**Os08g0543900 protein (Os08g0543900) in Oryza sativa [A0A0P0XJA4]**

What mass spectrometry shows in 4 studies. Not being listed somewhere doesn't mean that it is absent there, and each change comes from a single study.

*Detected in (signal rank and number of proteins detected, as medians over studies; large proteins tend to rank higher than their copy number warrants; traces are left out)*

* cultured cells [rank 1200 of 1900 (1 study)]
* seed [rank 3200 of 6000 (1 study)]
* leaf [rank 4000 of 7500 (1 study)]

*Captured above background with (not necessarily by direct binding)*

* pull-down from GPX1-overexpressing line vs wild type — pull-downs from native extracts of 2-week-old rice seedlings — 6.4× (n=3)

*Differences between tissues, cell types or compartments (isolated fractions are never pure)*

* seed vs leaf — Oryza sativa — 2.1× higher (n=3)